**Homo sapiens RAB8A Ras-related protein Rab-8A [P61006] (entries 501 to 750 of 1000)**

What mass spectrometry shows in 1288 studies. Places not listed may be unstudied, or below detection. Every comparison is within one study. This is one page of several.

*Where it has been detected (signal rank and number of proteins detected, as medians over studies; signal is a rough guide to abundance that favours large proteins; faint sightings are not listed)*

- pericytes  rank 2100 of 6500 (1 study)
- Expi293F cells  rank 1500 of 3400 (1 study)
- HGEK-16 gingival keratinocytes (Homo sapiens with Aggregatibacter aphrophilus)  rank 1500 of 3300 (1 study)
- Mono-Mac-6 cells  rank 2000 of 6000 (1 study)
- DAOY cells  rank 2000 of 5900 (2 studies, 1500 to 2500)
- patient-derived glioblastoma cells  rank 1700 of 4100 (1 study)
- A549 cells (Homo sapiens with Influenza A virus)  rank 2200 of 7100 (4 studies, 760 to 2600)
- embryonic stem cells  rank 2200 of 7100 (6 studies, 1400 to 4500)
- VM-Cub-1 cells  rank 1300 of 2400 (1 study)
- brain  rank 1900 of 5100 (3 studies, 200 to 2100)
- podocytes  rank 1400 of 2700 (2 studies, 1100 to 1600)
- mesenchymal stem cells  rank 1900 of 5100 (4 studies, 1400 to 2300)
- brain organoids (Homo sapiens with Oropouche virus)  rank 1900 of 5200 (1 study)
- pancreatic islets  rank 2000 of 5800 (2 studies, 1700 to 2400)
- colon cancer cells  rank 2100 of 6100 (1 study)
- adipose-derived stem cells  rank 1500 of 3100 (1 study)
- hTERT-BJ-5ta fibroblasts  rank 1300 of 2300 (1 study)
- Huh7 cells (Homo sapiens with SARS coronavirus)  rank 2100 of 6500 (1 study)
- MKL-1 cells (Homo sapiens with Merkel cell polyomavirus)  rank 1700 of 3900 (1 study)
- HFF-1 cells (Homo sapiens with Monkeypox virus)  rank 1500 of 3000 (1 study)
- cancer-associated fibroblasts  rank 2200 of 6700 (2 studies, 1400 to 3000)
- Flp-In 293 cells  rank 2300 of 7700 (1 study)
- SK-HEP-1 cells  rank 1600 of 3600 (1 study)
- SU.86.86 cells  rank 2400 of 7900 (1 study)
- trophectoderm stem cells  rank 1500 of 3000 (1 study)
- primary hepatocytes  rank 2000 of 5400 (2 studies, 1800 to 2200)
- intestine  rank 1300 of 2400 (2 studies, 1100 to 1500)
- hippocampal graft (Homo sapiens with Mus musculus)  rank 2400 of 7600 (1 study)
- ACH-3P cells  rank 1400 of 2600 (1 study)
- ocular surface  rank 1100 of 1600 (1 study)
- midbrain organoids  rank 1800 of 4400 (2 studies, 1100 to 2500)
- HepaRG cells  rank 1300 of 2300 (2 studies)
- medulloblastoma  rank 2400 of 7700 (2 studies, 1400 to 3400)
- MOLT-16 cells  rank 1600 of 3400 (1 study)
- P12-ICHIKAWA cells  rank 1600 of 3300 (1 study)
- iPSC-derived myoblasts  rank 2100 of 5700 (1 study)
- KBM-7 cells  rank 2400 of 7500 (1 study)
- 22Rv1 cells  rank 2000 of 5100 (8 studies, middle half 1800 to 2000)
- CD4+CCR6+ T cells  rank 2000 of 5000 (1 study)
- cerebral cortex  rank 2000 of 5500 (5 studies, 1400 to 3400)
- brain microvascular endothelial cells  rank 1900 of 4900 (5 studies, 1200 to 2000)
- NCI-H1650 cells  rank 1600 of 3300 (1 study)
- vertebra  rank 2100 of 5700 (1 study)
- visceral adipose tissue  rank 1400 of 2400 (2 studies, 1300 to 1400)
- mural thrombus  rank 1200 of 1700 (1 study)
- H4 cells  rank 2000 of 5100 (1 study)
- melanoma tumor  rank 1500 of 2700 (1 study)
- cancer cell lines  rank 2300 of 6900 (2 studies, 1700 to 3000)
- meibomian gland carcinoma cells  rank 1700 of 3800 (1 study)
- neural stem cell spheroids  rank 1400 of 2600 (1 study)
- Caco-2 cells (Homo sapiens with Severe acute respiratory syndrome coronavirus 2)  rank 2000 of 5100 (4 studies, 1600 to 2800)
- coronary artery endothelial cells  rank 1800 of 3900 (2 studies, 1700 to 1800)
- LNCaP-abl cells  rank 1200 of 1900 (1 study)
- colorectal adenoma  rank 2000 of 5200 (2 studies, 1500 to 2500)
- iPSC-derived cardiac cells  rank 2300 of 6800 (1 study)
- K562 cells  rank 2200 of 6000 (18 studies, middle half 1800 to 2400)
- pancreatic cancer cells  rank 2200 of 6300 (3 studies, 1300 to 3200)
- A-498 cells  rank 2100 of 5300 (2 studies, 2000 to 2100)
- C3A cells  rank 1600 of 3400 (1 study)
- MM6 cells  rank 2200 of 5900 (1 study)
- NCI-H660 cells  rank 2700 of 9500 (1 study)
- KARPAS-45 cells  rank 1600 of 3400 (1 study)
- lentoid bodies  rank 2600 of 8700 (1 study)
- granulosa cells  rank 1900 of 4600 (3 studies, 1300 to 3200)
- LM2 cells  rank 2400 of 7400 (1 study)
- HCC1937 cells  rank 1800 of 4100 (1 study)
- infected red blood cells (Plasmodium falciparum with Homo sapiens)  rank 1200 of 1900 (1 study)
- LGG275 astrocytoma cells  rank 2100 of 5300 (1 study)
- MDA-MB-468 cells  rank 2100 of 5600 (5 studies, 1000 to 3100)
- fibroblasts  rank 2400 of 6800 (5 studies, 1400 to 4700)
- heart  rank 1900 of 4200 (3 studies, 490 to 3000)
- PEER cells  rank 1700 of 3400 (1 study)
- exocrine pancreas  rank 2200 of 5800 (2 studies, 1800 to 2600)
- RT-112 cells  rank 1500 of 2600 (1 study)
- Huh7 cells (Homo sapiens with MERS coronavirus)  rank 2400 of 6900 (1 study)
- Ewing sarcoma xenograft tumors (Homo sapiens with Mus musculus)  rank 2200 of 5600 (1 study)
- MCF7 and T47D cells  rank 2500 of 7400 (1 study)
- HPB-ALL cells  rank 1700 of 3200 (1 study)
- HepAD38 cells  rank 1900 of 4400 (1 study)
- HSB-2 cells  rank 1700 of 3300 (1 study)
- retina  rank 1900 of 4100 (2 studies, 340 to 3400)
- neuroblastoma cells  rank 1800 of 3800 (1 study)
- BxPC-3 cells  rank 1700 of 3400 (2 studies)
- HPAC cells  rank 2300 of 6100 (1 study)
- spleen  rank 1700 of 3200 (1 study)
- BE(2)-C cells  rank 2200 of 5400 (2 studies, 2000 to 2300)
- pericytes (Homo sapiens with Human immunodeficiency virus 1 with Severe acute respiratory syndrome coronavirus 2)  rank 2400 of 6500 (1 study)
- infrarenal aorta  rank 1400 of 2300 (1 study)
- Hs 578T cells  rank 2200 of 5600 (2 studies, 740 to 3700)
- urine  rank 1400 of 2100 (2 studies, 1300 to 1400)
- pancreas  rank 1500 of 2600 (3 studies, 260 to 1500)
- OMM2.5 cells  rank 1700 of 3400 (1 study)
- SK-N-SH cells (Homo sapiens with Japanese encephalitis virus)  rank 1700 of 3200 (1 study)
- pericytes (Homo sapiens with Severe acute respiratory syndrome coronavirus 2)  rank 2400 of 6500 (1 study)
- AsPC-1 cells  rank 2200 of 5300 (2 studies, 1900 to 2400)
- iPS cells  rank 2400 of 6600 (2 studies, 2200 to 2600)
- muscle-tendon tissue  rank 1600 of 3000 (1 study)
- Caco-2 cells  rank 2100 of 5200 (5 studies, 1500 to 3900)
- CCRF-CEM cells  rank 1800 of 3600 (1 study)
- brainstem organoids  rank 1600 of 3000 (1 study)
- glomerulus  rank 1300 of 1800 (1 study)
- cardiac microtissue  rank 1700 of 3300 (1 study)
- uterine fluid  rank 1500 of 2400 (1 study)
- H9 embryonic stem cells  rank 2000 of 4600 (1 study)
- OCI-AML3 cells  rank 1900 of 4200 (2 studies, 1100 to 2800)
- JJN-3 cells  rank 2800 of 8400 (1 study)
- iPSC-derived astrocytes (Homo sapiens with JC polyomavirus)  rank 2600 of 7600 (1 study)
- THP-1 cells (Homo sapiens with Semliki Forest virus)  rank 2100 of 4900 (1 study)
- stem cell-derived cerebral organoids  rank 2200 of 5600 (1 study)
- ALL-SIL cells  rank 1700 of 3300 (1 study)
- H226 cells  rank 1700 of 3100 (1 study)
- B cells  rank 2100 of 4900 (2 studies, 1600 to 2700)
- alveolar type 2 epithelial cells  rank 1500 of 2600 (1 study)
- fibroblastic foci  rank 1600 of 2700 (1 study)
- RD cells (Homo sapiens with Enterovirus A71)  rank 1600 of 2600 (1 study)
- hTERT RPE-1 cells  rank 2700 of 7800 (2 studies, 2100 to 3300)
- imBMEP-A cells  rank 1800 of 3500 (1 study)
- RPE1 cells  rank 2100 of 4600 (3 studies, 1200 to 3000)
- SUM159PT cells  rank 2300 of 5600 (4 studies, 880 to 2600)
- H1975 cells  rank 1700 of 3000 (1 study)
- pancreatic cancer cell lines  rank 1800 of 3500 (1 study)
- glioblastoma cells  rank 2500 of 6800 (4 studies, 1800 to 4400)
- SK-N-SH cells  rank 1800 of 3300 (1 study)
- cardiac fibroblasts  rank 1900 of 3900 (1 study)
- SW1710 cells  rank 1600 of 2500 (1 study)
- HK-2 cells  rank 2100 of 4600 (2 studies, 2000 to 2200)
- IMR-32 cells  rank 1700 of 3200 (1 study)
- melanoma  rank 2700 of 7300 (3 studies, 1600 to 4700)
- astrocytes  rank 2000 of 4000 (3 studies, 810 to 2400)
- EBC-1 cells  rank 2600 of 7100 (1 study)
- pancreatic neuroendocrine neoplasm  rank 2600 of 7000 (1 study)
- internal thoracic artery endothelial cells  rank 1700 of 3000 (1 study)
- skin  rank 1900 of 3600 (8 studies, middle half 1500 to 2200)
- craniopharyngioma  rank 1900 of 3600 (1 study)
- honeycomb cyst airway  rank 1900 of 3500 (1 study)
- SQ20B cells  rank 1800 of 3200 (1 study)
- OVCAR-8 cells  rank 2500 of 6300 (2 studies, 1600 to 3400)
- ovarian clear cell carcinoma cells  rank 2500 of 6100 (1 study)
- perirhinal cortex  rank 2200 of 4900 (1 study)
- tear fluid  rank 1700 of 3000 (3 studies, 1600 to 2100)
- 1BR3-hTERT cells  rank 2700 of 7400 (1 study)
- urinary bladder  rank 2200 of 4600 (1 study)
- LS180 cells  rank 3300 of 11000 (1 study)
- A549-hACE2 cells (Homo sapiens with Severe acute respiratory syndrome coronavirus 2)  rank 2600 of 6700 (1 study)
- HFFF-TERT fibroblasts (Homo sapiens with Vaccinia virus)  rank 2700 of 6900 (2 studies, 2200 to 3200)
- SK-MEL-239 cells  rank 2200 of 4700 (1 study)
- aortic valve  rank 2000 of 3800 (1 study)
- MEL202 R625G-DEG cells  rank 2900 of 7900 (1 study)
- pancreatic duct-like organoids  rank 2300 of 5200 (2 studies, 1800 to 2800)
- SK-N-SH cells (Homo sapiens with West Nile virus)  rank 1800 of 3200 (1 study)
- prefrontal cortex  rank 3000 of 8500 (1 study)
- pelvis  rank 2400 of 5400 (1 study)
- intracellular in epithelial cells (Pseudomonas aeruginosa with Homo sapiens)  rank 2100 of 4200 (1 study)
- HFFF-TERT fibroblasts  rank 2700 of 6900 (2 studies, 2300 to 3100)
- dental pulp stem cells  rank 2200 of 4400 (1 study)
- NB1 cells  rank 3000 of 8300 (2 studies, 2300 to 3700)
- neural stem cells  rank 3000 of 8400 (2 studies, 2600 to 3500)
- gingival fibroblasts (Homo sapiens with Human alphaherpesvirus 1)  rank 2400 of 5200 (1 study)
- glioblastoma tumor  rank 1900 of 3100 (1 study)
- SK-BR-3 cells  rank 2500 of 5600 (3 studies, 1500 to 3600)
- CA1 region of hippocampus  rank 2400 of 5300 (1 study)
- bone marrow mesenchymal progenitor cells  rank 2000 of 3500 (1 study)
- pheochromocytoma cells  rank 2000 of 3600 (1 study)
- prostate tumor orthograft (Homo sapiens with Mus musculus)  rank 1700 of 2700 (1 study)
- ECRF24 cells  rank 1900 of 3300 (1 study)
- SNU-C5 cells (Homo sapiens with Escherichia coli)  rank 3200 of 9100 (1 study)
- skull  rank 2400 of 5100 (1 study)
- A549 cells (Homo sapiens with Simian adenovirus Y25 with Severe acute respiratory syndrome coronavirus 2)  rank 2700 of 6400 (1 study)
- foreskin fibroblasts  rank 1900 of 3000 (3 studies, 1000 to 3400)
- Tig120 fibroblasts  rank 2000 of 3500 (1 study)
- A549-hACE2 cells  rank 2800 of 6700 (1 study)
- astrocytes (Homo sapiens with Severe acute respiratory syndrome coronavirus 2)  rank 2600 of 5600 (1 study)
- kidney tubules  rank 2400 of 5000 (1 study)
- astrocytes (Homo sapiens with Human immunodeficiency virus 1 with Severe acute respiratory syndrome coronavirus 2)  rank 2600 of 5600 (1 study)
- UPMM3 cells  rank 2000 of 3200 (1 study)
- LS174T cells  rank 2400 of 4700 (2 studies, 2200 to 2500)
- ventricular zone  rank 1800 of 2600 (1 study)
- N/TERT keratinocytes  rank 2400 of 4700 (1 study)
- coronary artery smooth muscle cells  rank 2100 of 3600 (2 studies, 1900 to 2300)
- H460 cells  rank 2400 of 4800 (2 studies, 1900 to 2900)
- hepatic stellate cells  rank 2800 of 6400 (1 study)
- 1321N1 cells  rank 3600 of 11000 (1 study)
- bone marrow stromal stem cells  rank 2100 of 3700 (1 study)
- UPMD2 cells  rank 2000 of 3200 (1 study)
- placenta barrier model  rank 3000 of 7000 (1 study)
- LN-229 cells  rank 1900 of 2900 (1 study)
- CHLA-266 cells  rank 1900 of 2700 (1 study)
- SCaBER cells  rank 2600 of 5400 (1 study)
- neuroepithelial stem cells  rank 2000 of 3200 (1 study)
- SW48 cells  rank 2100 of 3400 (1 study)
- Caki-2 cells  rank 2100 of 3300 (1 study)
- 2102Ep cells  rank 2000 of 3200 (1 study)
- Caki-1 cells  rank 2100 of 3400 (1 study)
- SNU-C5 cells  rank 3200 of 8000 (1 study)
- luminal progenitor cells  rank 2800 of 5800 (1 study)
- cortical organoids  rank 2500 of 4900 (4 studies, 1700 to 3100)
- BEAS-2B cells  rank 2600 of 5100 (2 studies, 990 to 4300)
- BT-474 cells  rank 2700 of 5600 (3 studies, 1800 to 3300)
- acute myeloid leukemia cells  rank 2400 of 4300 (1 study)
- NCI-H929 cells  rank 3400 of 8500 (1 study)
- A1847 cells  rank 2500 of 4400 (1 study)
- SNU-423 cells  rank 3100 of 6600 (1 study)
- hippocampus  rank 2600 of 4800 (3 studies, 1200 to 3100)
- HFFF-TERT fibroblasts (Homo sapiens with human cytomegalovirus)  rank 2900 of 5800 (1 study)
- cultured adipocytes  rank 2900 of 6000 (1 study)
- prostate cancer organoids  rank 3200 of 7100 (1 study)
- pleura  rank 2800 of 5500 (1 study)
- organotypic epidermis  rank 3100 of 6700 (1 study)
- left atrium  rank 2800 of 5300 (1 study)
- myocardium  rank 3000 of 6000 (1 study)
- embryoid bodies  rank 3300 of 7200 (1 study)
- OKF6/TERT1 cells  rank 2500 of 4100 (1 study)
- adrenal gland  rank 3100 of 6300 (3 studies, 220 to 3500)
- iPSC-derived cardiomyocyte differentiation culture  rank 2600 of 4400 (1 study)
- right atrial appendage  rank 2500 of 3900 (1 study)
- EA.hy926 cells  rank 3500 of 7900 (2 studies, 3500 to 3600)
- premotor cortex  rank 2400 of 3700 (1 study)
- stem cell-derived cardiomyocyte aggregates  rank 2500 of 4000 (1 study)
- entorhinal cortex  rank 2800 of 4800 (1 study)
- aortic smooth muscle cells  rank 2900 of 5300 (1 study)
- tumor pericytes  rank 3000 of 5600 (1 study)
- heart left ventricle  rank 3500 of 6800 (2 studies, 3200 to 3700)
- mammary epithelial and breast cancer cell lines  rank 2800 of 4300 (1 study)
- substantia nigra  rank 3200 of 5200 (1 study)
- iPSC-derived neural cells  rank 4000 of 8300 (1 study)
- Hep3B2.1-7 cells  rank 3600 of 6600 (1 study)
- interventricular septum  rank 3300 of 5400 (1 study)
- right atrium  rank 3200 of 5200 (2 studies, 2900 to 3500)
- cervical squamous cell carcinoma cells  rank 3600 of 6300 (1 study)
- synovial membrane  rank 3800 of 7000 (1 study)
- HBEC3-KT cells  rank 3100 of 4600 (1 study)
- soleus muscle  rank 3500 of 5800 (1 study)
- HCCLM3 cells  rank 3600 of 5800 (1 study)
- left ventricle  rank 3500 of 5600 (2 studies, 3200 to 3900)
- MD55A3 cells  rank 4200 of 7700 (1 study)
- D283 Med cells  rank 4700 of 9600 (1 study)
- OVSAHO cells  rank 3400 of 5000 (1 study)
- liver sinusoidal endothelial cells  rank 4100 of 6800 (1 study)
- pelvis bone marrow  rank 3700 of 5500 (1 study)
- iPSC-derived neuronal cells  rank 4500 of 7600 (1 study)
- fibroblasts (Homo sapiens with Murine respirovirus)  rank 4700 of 7300 (1 study)
- RC-K8 cells  rank 4800 of 7800 (1 study)
- mesangial cells  rank 4600 of 6800 (1 study)
- cultured breast cell line  rank 4600 of 6900 (1 study)
- THP-1 macrophages (Homo sapiens with Vaccinia virus)  rank 4900 of 7200 (1 study)

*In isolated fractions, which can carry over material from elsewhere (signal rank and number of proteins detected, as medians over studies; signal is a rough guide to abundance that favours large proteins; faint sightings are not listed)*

- THP-1 macrophages, lipid droplets  rank 37 of 1600 (1 study)
- HEK293T cells, SEC61b-positive ER membrane vesicles  rank 39 of 1700 (1 study)
- SUM159PT cells, lipid droplets  rank 37 of 620 (1 study)
- C91/PL cells, virions (Homo sapiens with Human T-lymphotropic virus 1)  rank 90 of 2100 (1 study)
- ARPE-19 cells, late endosomes  rank 120 of 2400 (1 study)